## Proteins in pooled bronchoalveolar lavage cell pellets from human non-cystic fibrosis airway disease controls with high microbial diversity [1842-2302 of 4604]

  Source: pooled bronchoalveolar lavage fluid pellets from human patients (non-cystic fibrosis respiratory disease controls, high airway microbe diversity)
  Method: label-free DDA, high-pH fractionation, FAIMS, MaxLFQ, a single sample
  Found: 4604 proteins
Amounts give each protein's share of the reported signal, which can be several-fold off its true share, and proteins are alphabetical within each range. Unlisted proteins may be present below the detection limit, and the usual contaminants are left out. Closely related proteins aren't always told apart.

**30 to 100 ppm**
  AASDHPPT, L-aminoadipate-semialdehyde dehydrogenase-phosphopantetheinyl transferase
  ABCA3, Phospholipid-transporting ATPase ABCA3
  ABCD3, ATP-binding cassette sub-family D member 3
  ABCE1, ATP-binding cassette sub-family E member 1
  ABHD11, sn-1-specific diacylglycerol lipase ABHD11
  ABHD5, 1-acylglycerol-3-phosphate O-acyltransferase ABHD5
  ACADSB, Short/branched chain specific acyl-CoA dehydrogenase, mitochondrial
  ACAP1, Arf-GAP with coiled-coil, ANK repeat and PH domain-containing protein 1
  ACIN1, Apoptotic chromatin condensation inducer in the nucleus
  ACOX3, Peroxisomal acyl-coenzyme A oxidase 3
  ACSF2, Medium-chain acyl-CoA ligase ACSF2, mitochondrial
  ACTL6A, Actin-like protein 6A
  ACYP2, Acylphosphatase-2
  ADAM10, Disintegrin and metalloproteinase domain-containing protein 10
  ADGRE3, Adhesion G protein-coupled receptor E3
  ADK, Adenosine kinase
  AGER, Advanced glycosylation end product-specific receptor
  AIF1, Allograft inflammatory factor 1
  AK9, Adenylate kinase 9
  AKAP13, A-kinase anchor protein 13
  ALDH18A1, Delta-1-pyrroline-5-carboxylate synthase
  ALDH3A1, Aldehyde dehydrogenase, dimeric NADP-preferring
  ANKFY1, Rabankyrin-5
  ANKRD13A, Ankyrin repeat domain-containing protein 13A
  ANKRD44, Serine/threonine-protein phosphatase 6 regulatory ankyrin repeat subunit B
  ANKS1A, Ankyrin repeat and SAM domain-containing protein 1A
  AP3S1, AP-3 complex subunit sigma-1
  APCS, Serum amyloid P-component
  APOF, Apolipoprotein F
  APOL2, Apolipoprotein L2
  APOOL, MICOS complex subunit MIC27
  APPL2, DCC-interacting protein 13-beta
  ARFGEF1, Brefeldin A-inhibited guanine nucleotide-exchange protein 1
  ARL2, ADP-ribosylation factor-like protein 2
  ARL6IP1, ADP-ribosylation factor-like protein 6-interacting protein 1
  ARMC3, Armadillo repeat-containing protein 3
  ARSD, Arylsulfatase D
  ASAP1, Arf-GAP with SH3 domain, ANK repeat and PH domain-containing protein 1
  ASL, Argininosuccinate lyase
  ASMTL, Probable bifunctional dTTP/UTP pyrophosphatase/methyltransferase protein
  ASPH, Aspartyl/asparaginyl beta-hydroxylase
  ATP6V1G1, V-type proton ATPase subunit G 1
  ATP6V1H, V-type proton ATPase subunit H
  AUH, Methylglutaconyl-CoA hydratase, mitochondrial
  B9D1, B9 domain-containing protein 1
  BAG5, BAG family molecular chaperone regulator 5
  BAG6, Large proline-rich protein BAG6
  BCKDK, Branched-chain alpha-ketoacid dehydrogenase kinase
  BCL2L1, Bcl-2-like protein 1
  BIN2, Bridging integrator 2
  BRI3BP, BRI3-binding protein
  BRK1, Protein BRICK1
  BROX, BRO1 domain-containing protein BROX
  BTF3L4, Transcription factor BTF3 homolog 4
  BTN2A1, Butyrophilin subfamily 2 member A1
  C16orf89, UPF0764 protein C16orf89
  CAD, Multifunctional protein CAD
  CAPN7, Calpain-7
  CARD9, Caspase recruitment domain-containing protein 9
  CASP8, Caspase-8
  CBFB, Core-binding factor subunit beta
  CCDC13, Coiled-coil domain-containing protein 13
  CCDC40, Coiled-coil domain-containing protein 40
  CCDC78, Coiled-coil domain containing 78, isoform CRA_a
  CD180, CD180 antigen
  CD2, T-cell surface antigen CD2
  CD36, Platelet glycoprotein 4
  CD48, CD48 antigen
  CD55, Complement decay-accelerating factor
  CD84, SLAM family member 5
  CDC42BPB, Serine/threonine-protein kinase MRCK beta
  CDS2, Phosphatidate cytidylyltransferase 2
  CERT1, Ceramide transfer protein
  CFAP20, Cilia- and flagella-associated protein 20
  CFAP210, Cilia- and flagella- associated protein 210
  CFAP43, Cilia- and flagella-associated protein 43
  CFAP53, Cilia- and flagella-associated protein 53
  CFAP57, Cilia- and flagella-associated protein 57
  CFAP74, Cilia- and flagella-associated protein 74
  CHCHD6, MICOS complex subunit MIC25
  CHDH, Choline dehydrogenase, mitochondrial
  CHIT1, Chitotriosidase-1
  CKAP5, Cytoskeleton-associated protein 5
  CLC, Galectin-10
  CLCA1, Calcium-activated chloride channel regulator 1
  CLPX, ATP-dependent clpX-like chaperone, mitochondrial
  CNPY3, Protein canopy homolog 3
  COG7, Conserved oligomeric Golgi complex subunit 7
  COLEC12, Collectin-12
  COMMD3, COMM domain-containing protein 3
  COMMD5, COMM domain-containing protein 5
  COPS4, COP9 signalosome complex subunit 4
  COPS6, COP9 signalosome complex subunit 6
  COPS8, COP9 signalosome complex subunit 8
  COQ5, 2-methoxy-6-polyprenyl-1,4-benzoquinol methylase, mitochondrial
  COX7A2L, Cytochrome c oxidase subunit 7A2-like, mitochondrial
  COX8A, Cytochrome c oxidase subunit 8A, mitochondrial
  CPB2, Carboxypeptidase B2
  CPOX, Oxygen-dependent coproporphyrinogen-III oxidase, mitochondrial
  CR1, Complement receptor type 1
  CSNK2A2, Casein kinase II subunit alpha'
  CSNK2B, Casein kinase II subunit beta
  CSTF1, Cleavage stimulation factor subunit 1
  CTNNA1, Catenin alpha-1
  CTTN, Src substrate cortactin
  CUL2, Cullin-2
  CUL3, Cullin-3
  CUL5, Cullin-5
  CXCL16, C-X-C motif chemokine 16
  CYP20A1, Cytochrome P450 20A1
  DBI, Acyl-CoA-binding protein
  DDI2, Protein DDI1 homolog 2
  DGKA, Diacylglycerol kinase alpha
  DGKZ, Diacylglycerol kinase zeta
  DHODH, Dihydroorotate dehydrogenase (quinone), mitochondrial
  DIABLO, Diablo IAP-binding mitochondrial protein
  DKC1, H/ACA ribonucleoprotein complex subunit DKC1
  DMXL2, DmX-like protein 2
  DNAH11, Dynein axonemal heavy chain 11
  DNAI2, Dynein axonemal intermediate chain 2
  DNAJC10, DnaJ homolog subfamily C member 10
  DNAJC7, DnaJ homolog subfamily C member 7
  DNASE2, Deoxyribonuclease-2-alpha
  DOCK10, Dedicator of cytokinesis protein 10
  DOK3, Docking protein 3
  DRC7, Dynein regulatory complex subunit 7
  DTX3L, E3 ubiquitin-protein ligase DTX3L
  DUT, Deoxyuridine 5'-triphosphate nucleotidohydrolase, mitochondrial
  DYNC1I2, Cytoplasmic dynein 1 intermediate chain 2
  DYNC1LI2, Cytoplasmic dynein 1 light intermediate chain 2
  EFCAB10, EF-hand calcium-binding domain-containing protein 10
  EFHC1, EF-hand domain-containing protein 1
  EFNA1, Ephrin-A1
  EHBP1L1, EH domain-binding protein 1-like protein 1
  EHD2, EH domain-containing protein 2
  EHHADH, Peroxisomal bifunctional enzyme
  EIF3D, Eukaryotic translation initiation factor 3 subunit D
  EIF4E3, Eukaryotic translation initiation factor 4E type 3
  ELOC, Elongin-C
  ELOVL1, Very long chain fatty acid elongase 1
  EMC1, ER membrane protein complex subunit 1
  EML2, Echinoderm microtubule-associated protein-like 2
  ENO2, Gamma-enolase
  EPB41, Protein 4.1
  ERAP2, Endoplasmic reticulum aminopeptidase 2
  ERBIN, Erbin
  ERLEC1, Endoplasmic reticulum lectin 1
  ERMP1, Endoplasmic reticulum metallopeptidase 1
  EVL, Ena/VASP-like protein
  EVPL, Envoplakin
  FAM3D, Protein FAM3D
  FBP2, Fructose-1,6-bisphosphatase isozyme 2
  FBXL8, F-box/LRR-repeat protein 8
  FCAR, Immunoglobulin alpha Fc receptor
  FEN1, Flap endonuclease 1
  FES, Tyrosine-protein kinase Fes/Fps
  FMR1, Fragile X messenger ribonucleoprotein 1
  FN3K, Fructosamine-3-kinase
  FN3KRP, Ketosamine-3-kinase
  FNBP1, Formin-binding protein 1
  FRYL, Protein furry homolog-like
  FUNDC2, FUN14 domain-containing protein 2
  GAK, Cyclin-G-associated kinase
  GALK2, N-acetylgalactosamine kinase
  GALNT2, Polypeptide N-acetylgalactosaminyltransferase 2
  gap, Glyceraldehyde-3-phosphate dehydrogenase
  GBP2, Guanylate-binding protein 2
  GCLM, Glutamate--cysteine ligase regulatory subunit
  GDAP2, Ganglioside-induced differentiation-associated protein 2
  GIT1, ARF GTPase-activating protein GIT1
  GMDS, GDP-mannose 4,6 dehydratase
  GNPDA1, Glucosamine-6-phosphate deaminase 1
  GPCPD1, Glycerophosphocholine phosphodiesterase GPCPD1
  GRIPAP1, GRIP1-associated protein 1
  GSS, Glutathione synthetase
  HARS1, Histidine--tRNA ligase, cytoplasmic
  HBG1, Hemoglobin subunit gamma-1
  HEBP1, Heme-binding protein 1
  HGS, Hepatocyte growth factor-regulated tyrosine kinase substrate
  HNMT, Histamine N-methyltransferase
  HOOK3, Protein Hook homolog 3
  HPS6, BLOC-2 complex member HPS6
  HS1BP3, HCLS1-binding protein 3
  HSD17B8, (3R)-3-hydroxyacyl-CoA dehydrogenase
  HTT, Huntingtin
  HYDIN, Hydrocephalus-inducing protein homolog
  IDE, Insulin-degrading enzyme
  IFT20, Intraflagellar transport protein 20 homolog
  IFT43, Intraflagellar transport protein 43 homolog
  IFT80, Intraflagellar transport protein 80 homolog
  IGHV3-20, Immunoglobulin heavy variable 3-20
  IGHV3-64, Immunoglobulin heavy variable 3-64
  IGHV3-66, Immunoglobulin heavy variable 3-66
  IGHV3-74, Immunoglobulin heavy variable 3-74
  IGLV2-14, Immunoglobulin lambda variable 2-14
  IGLV2-8, Immunoglobulin lambda variable 2-8
  IGLV3-27, Immunoglobulin lambda variable 3-27
  IKBIP, Inhibitor of nuclear factor kappa-B kinase-interacting protein
  IKBKB, Inhibitor of nuclear factor kappa-B kinase subunit beta
  IL16, Pro-interleukin-16
  IL6ST, Interleukin-6 receptor subunit beta
  ILF3, Interleukin enhancer-binding factor 3
  ILKAP, Integrin-linked kinase-associated serine/threonine phosphatase 2C
  IMPA1, Inositol monophosphatase 1
  INPPL1, Phosphatidylinositol 3,4,5-trisphosphate 5-phosphatase 2
  IPO8, Importin-8
  IQCG, Dynein regulatory complex protein 9
  IRAK4, Interleukin-1 receptor-associated kinase 4
  ISG20, Interferon-stimulated gene 20 kDa protein
  ITFG1, T-cell immunomodulatory protein
  ITGA2, Integrin alpha-2
  ITGAV, Integrin alpha-V
  JCHAIN, Immunoglobulin J chain
  KATNAL1, Katanin p60 ATPase-containing subunit A-like 1
  KIAA0930, Uncharacterized protein KIAA0930
  KIF3A, Kinesin-like protein KIF3A
  KIF3B, Kinesin-like protein KIF3B
  KTN1, Kinectin
  LANCL1, Glutathione S-transferase LANCL1
  LCA5, Lebercilin
  LEMD2, LEM domain-containing protein 2
  LEMD3, Inner nuclear membrane protein Man1
  LIMA1, LIM domain and actin-binding protein 1
  LMNA, Prelamin-A/C
  LNPEP, Leucyl-cystinyl aminopeptidase
  LPGAT1, Acyl-CoA:lysophosphatidylglycerol acyltransferase 1
  LPIN2, Phosphatidate phosphatase LPIN2
  LRBA, Lipopolysaccharide-responsive and beige-like anchor protein
  LSM1, U6 snRNA-associated Sm-like protein LSm1
  MAN1A1, Mannosyl-oligosaccharide 1,2-alpha-mannosidase IA
  MAOA, Amine oxidase [flavin-containing] A
  MAPKAPK2, MAP kinase-activated protein kinase 2
  MAPRE1, Microtubule-associated protein RP/EB family member 1
  MAT2A, S-adenosylmethionine synthase isoform type-2
  MBLAC2, Acyl-coenzyme A thioesterase MBLAC2
  MCMBP, Mini-chromosome maintenance complex-binding protein
  MCU, Calcium uniporter protein, mitochondrial
  MDM1, Nuclear protein MDM1
  ME1, NADP-dependent malic enzyme
  METTL13, eEF1A lysine and N-terminal methyltransferase
  MIA3, Transport and Golgi organization protein 1 homolog
  MOB1A, MOB kinase activator 1A
  MOCS3, Adenylyltransferase and sulfurtransferase MOCS3
  MOSPD2, Motile sperm domain-containing protein 2
  MPP1, 55 kDa erythrocyte membrane protein
  MRPL14, Large ribosomal subunit protein uL14m
  MRPL19, Large ribosomal subunit protein bL19m
  MRPL37, Large ribosomal subunit protein mL37
  MRPL50, Large ribosomal subunit protein mL50
  MRPS22, Small ribosomal subunit protein mS22
  MRPS23, Small ribosomal subunit protein mS23
  MRPS28, Small ribosomal subunit protein bS1m
  MRPS34, Small ribosomal subunit protein mS34
  MRPS35, Small ribosomal subunit protein mS35
  MT-CO1, Cytochrome c oxidase subunit 1
  MTDH, Protein LYRIC
  MTX2, Metaxin-2
  MVD, Diphosphomevalonate decarboxylase
  MYH10, Myosin-10
  NAA10, N-alpha-acetyltransferase 10
  NADK, NAD kinase
  NDRG3, Protein NDRG3
  NDUFA12, NADH dehydrogenase [ubiquinone] 1 alpha subcomplex subunit 12
  NDUFA2, NADH dehydrogenase [ubiquinone] 1 alpha subcomplex subunit 2
  NDUFB7, NADH dehydrogenase [ubiquinone] 1 beta subcomplex subunit 7
  NEDD4L, E3 ubiquitin-protein ligase NEDD4-like
  NFS1, Cysteine desulfurase
  NLRX1, NLR family member X1
  NQO1, NAD(P)H dehydrogenase [quinone] 1
  NSFL1C, NSFL1 cofactor p47
  NSUN2, RNA cytosine C(5)-methyltransferase NSUN2
  NT5C3A, Cytosolic 5'-nucleotidase 3A
  NT5E, 5'-nucleotidase
  NUDT19, Acyl-coenzyme A diphosphatase NUDT19
  NUP153, Nuclear pore complex protein Nup153
  NUP155, Nuclear pore complex protein Nup155
  OCIAD1, OCIA domain-containing protein 1
  OSBP, Oxysterol-binding protein 1
  OSBPL6, Oxysterol-binding protein-related protein 6
  OSCAR, Osteoclast-associated immunoglobulin-like receptor
  OXR1, Oxidation resistance protein 1
  PAFAH1B1, Platelet-activating factor acetylhydrolase IB subunit beta
  PAPSS2, Bifunctional 3'-phosphoadenosine 5'-phosphosulfate synthase 2
  PARK7, Parkinson disease protein 7
  PARP10, Protein mono-ADP-ribosyltransferase PARP10
  PARP14, Protein mono-ADP-ribosyltransferase PARP14
  PARP4, Protein mono-ADP-ribosyltransferase PARP4
  PCCB, Propionyl-CoA carboxylase beta chain, mitochondrial
  PCM1, Pericentriolar material 1 protein
  PDCD11, Protein RRP5 homolog
  PDCD6, Programmed cell death protein 6
  PDLIM1, PDZ and LIM domain protein 1
  PDPK1, 3-phosphoinositide-dependent protein kinase 1
  PDXP, Chronophin
  PEF1, Peflin
  PELO, Protein pelota homolog
  PEX14, Peroxisomal membrane protein PEX14
  PGAM5, Serine/threonine-protein phosphatase PGAM5, mitochondrial
  PGM1, Phosphoglucomutase-1
  PITRM1, Presequence protease, mitochondrial
  PKN1, Serine/threonine-protein kinase N1
  PLEKHF2, Pleckstrin homology domain-containing family F member 2
  PLEKHS1, Pleckstrin homology domain-containing family S member 1
  PLOD1, Procollagen-lysine,2-oxoglutarate 5-dioxygenase 1
  PLPP1, Phospholipid phosphatase 1
  POFUT1, GDP-fucose protein O-fucosyltransferase 1
  PPCS, Phosphopantothenate--cysteine ligase
  PPP4R1, Serine/threonine-protein phosphatase 4 regulatory subunit 1
  PPP6C, Serine/threonine-protein phosphatase 6 catalytic subunit
  PRAM1, PML-RARA-regulated adapter molecule 1
  PREB, Guanine nucleotide-exchange factor SEC12
  PREX1, Phosphatidylinositol 3,4,5-trisphosphate-dependent Rac exchanger 1 protein
  PRKCB, Protein kinase C beta type
  PRMT5, Protein arginine N-methyltransferase 5
  PRPF8, Pre-mRNA-processing-splicing factor 8
  PSMA6, Proteasome subunit alpha type-6
  PSMB4, Proteasome subunit beta type-4
  PSMB6, Proteasome subunit beta type-6
  PSMC4, 26S proteasome regulatory subunit 6B
  PSMD13, 26S proteasome non-ATPase regulatory subunit 13
  PSPH, Phosphoserine phosphatase
  PTBP3, Polypyrimidine tract-binding protein 3
  PTER, N-acetyltaurine hydrolase
  PTGS1, Prostaglandin G/H synthase 1
  PTPN1, Tyrosine-protein phosphatase non-receptor type 1
  PTPN11, Tyrosine-protein phosphatase non-receptor type 11
  PTPRE, Receptor-type tyrosine-protein phosphatase epsilon
  PTRH2, Peptidyl-tRNA hydrolase 2, mitochondrial
  PURA, Transcriptional activator protein Pur-alpha
  PYCARD, Apoptosis-associated speck-like protein containing a CARD
  RAB1A, Ras-related protein Rab-1A
  RAB22A, Ras-related protein Rab-22A
  RAB32, Ras-related protein Rab-32
  RAB4B, Ras-related protein Rab-4B
  RALBP1, RalA-binding protein 1
  RCC2, Protein RCC2
  RDX, Radixin
  RENBP, N-acylglucosamine 2-epimerase
  RFK, Riboflavin kinase
  RHOT2, Mitochondrial Rho GTPase 2
  RIC8A, Chaperone Ric-8A
  RMDN1, Regulator of microtubule dynamics protein 1
  RNF149, E3 ubiquitin-protein ligase RNF149
  ROCK2, Rho-associated protein kinase 2
  RPGRIP1L, Protein fantom
  RPIA, Ribose-5-phosphate isomerase
  RPL37A, Large ribosomal subunit protein eL43
  RPL38, Large ribosomal subunit protein eL38
  RPS12, Small ribosomal subunit protein eS12
  RPS23, Small ribosomal subunit protein uS12
  RPS5, Small ribosomal subunit protein uS7
  SAP18, Histone deacetylase complex subunit SAP18
  SDF4, 45 kDa calcium-binding protein
  SEC14L3, SEC14-like protein 3
  SEC23A, Protein transport protein Sec23A
  SEL1L, Protein sel-1 homolog 1
  SELENOO, Protein adenylyltransferase SelO, mitochondrial
  SEPHS1, Selenide, water dikinase 1
  SEPHS2, Selenide, water dikinase 2
  SERPINB10, Serpin B10
  SERPINB5, Serpin B5
  SERPINF2, Alpha-2-antiplasmin
  SF3A3, Splicing factor 3A subunit 3
  SFXN3, Sideroflexin-3
  SGTA, Small glutamine-rich tetratricopeptide repeat-containing protein alpha
  SHBG, Sex hormone-binding globulin
  SHKBP1, SH3KBP1-binding protein 1
  SKIC3, Superkiller complex protein 3
  SLC1A5, Neutral amino acid transporter B(0)
  SLC25A1, Tricarboxylate transport protein, mitochondrial
  SLC25A19, Mitochondrial thiamine pyrophosphate carrier
  SLC25A20, Mitochondrial carnitine/acylcarnitine carrier protein
  SLC27A4, Long-chain fatty acid transport protein 4
  SLC2A1, Solute carrier family 2, facilitated glucose transporter member 1
  SLC34A2, Sodium-dependent phosphate transport protein 2B
  SLCO2B1, Solute carrier organic anion transporter family member 2B1
  SLIRP, SRA stem-loop-interacting RNA-binding protein, mitochondrial
  SLK, STE20-like serine/threonine-protein kinase
  SMARCE1, SWI/SNF-related matrix-associated actin-dependent regulator of chromatin subfamily E member 1
  SMC3, Structural maintenance of chromosomes protein 3
  SMCHD1, Structural maintenance of chromosomes flexible hinge domain-containing protein 1
  SNAPIN, SNARE-associated protein Snapin
  SNRNP200, U5 small nuclear ribonucleoprotein 200 kDa helicase
  SNRPB, Small nuclear ribonucleoprotein-associated proteins B and B'
  SNRPB2, U2 small nuclear ribonucleoprotein B''
  SNTB1, Beta-1-syntrophin
  SOD3, Extracellular superoxide dismutase [Cu-Zn]
  SORD, Sorbitol dehydrogenase
  SORT1, Sortilin
  SRP68, Signal recognition particle subunit SRP68
  SRPK1, SRSF protein kinase 1
  SRPRA, Signal recognition particle receptor subunit alpha
  SRRT, Serrate RNA effector molecule homolog
  SRSF4, Serine/arginine-rich splicing factor 4
  SSNA1, Microtubule nucleation factor SSNA1
  SSRP1, FACT complex subunit SSRP1
  STAT5B, Signal transducer and activator of transcription 5B
  STEAP3, Metalloreductase STEAP3
  STK11IP, Serine/threonine-protein kinase 11-interacting protein
  STK38, Serine/threonine-protein kinase 38
  STK39, STE20/SPS1-related proline-alanine-rich protein kinase
  STMN1, Stathmin
  STX5, Syntaxin-5
  STX8, Syntaxin-8
  SULT1B1, Sulfotransferase 1B1
  SYNE2, Nesprin-2
  SYNJ2BP, Synaptojanin-2-binding protein
  TACO1, Translational activator of cytochrome c oxidase 1
  TAOK3, Serine/threonine-protein kinase TAO3
  TBC1D10C, Carabin
  TBC1D23, TBC1 domain family member 23
  TBC1D2B, TBC1 domain family member 2B
  TBC1D9B, TBC1 domain family member 9B
  TECR, Very-long-chain enoyl-CoA reductase
  THEM6, Protein THEM6
  TMCO1, Calcium load-activated calcium channel
  TMEM231, Transmembrane protein 231
  TMT1A, Thiol S-methyltransferase TMT1A
  TMX3, Protein disulfide-isomerase TMX3
  TMX4, Thioredoxin-related transmembrane protein 4
  TNPO3, Transportin-3
  TNS3, Tensin-3
  TOM1, Target of Myb1 membrane trafficking protein
  TOMM20, Mitochondrial import receptor subunit TOM20 homolog
  TOMM22, Mitochondrial import receptor subunit TOM22 homolog
  TOMM6, Mitochondrial import receptor subunit TOM6 homolog
  TOR1A, Torsin-1A
  TOR4A, Torsin-4A
  TP53I11, Tumor protein p53-inducible protein 11
  TPMT, Thiopurine S-methyltransferase
  TRABD, TraB domain-containing protein
  TRAP1, Heat shock protein 75 kDa, mitochondrial
  TRAPPC8, Trafficking protein particle complex subunit 8
  TSC2, Tuberin
  TTC29, Tetratricopeptide repeat protein 29
  TTLL12, Tubulin--tyrosine ligase-like protein 12
  TXNRD1, Thioredoxin reductase 1, cytoplasmic
  UBA6, Ubiquitin-like modifier-activating enzyme 6
  UBXN1, UBX domain-containing protein 1
  UBXN11, UBX domain-containing protein 11
  UMPS, Uridine 5'-monophosphate synthase
  USP15, Ubiquitin carboxyl-terminal hydrolase 15
  VPS26A, Vacuolar protein sorting-associated protein 26A
  VPS37B, Vacuolar protein sorting-associated protein 37B
  WASHC4, WASH complex subunit 4
  WASHC5, WASH complex subunit 5
  WDFY4, WD repeat- and FYVE domain-containing protein 4
  YOD1, Ubiquitin thioesterase OTU1
  ZC3HAV1, Zinc finger CCCH-type antiviral protein 1
  ZMYND10, Zinc finger MYND domain-containing protein 10

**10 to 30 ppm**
  ADISSP, Adipose-secreted signaling protein
  C1RL, Complement C1r subcomponent-like protein
  CYP2S1, Cytochrome P450 2S1
  FUBP1, Far upstream element-binding protein 1
  HDHD2, Haloacid dehalogenase-like hydrolase domain-containing protein 2
  MRPS18B, Small ribosomal subunit protein mS40
  PARVA, Alpha-parvin
  PRKAA1, 5'-AMP-activated protein kinase catalytic subunit alpha-1
  UBA2, SUMO-activating enzyme subunit 2
  WDR13, WD repeat-containing protein 13
  ZC2HC1A, Zinc finger C2HC domain-containing protein 1A